## Deoxynucleotidyltransferase terminal interacting protein 2 (DNTTIP2), Gallus gallus [A0A8V0ZY18]

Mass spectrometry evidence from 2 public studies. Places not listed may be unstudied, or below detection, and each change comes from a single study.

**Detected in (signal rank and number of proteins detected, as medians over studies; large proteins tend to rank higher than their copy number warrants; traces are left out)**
* DT40 cells: #1700 of 4100 (1 study)
* liver: #3400 of 5300 (1 study)

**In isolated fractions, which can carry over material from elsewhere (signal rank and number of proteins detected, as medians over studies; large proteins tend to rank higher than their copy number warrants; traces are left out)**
* DT40 cells, chromatin: #240 of 4200 (1 study)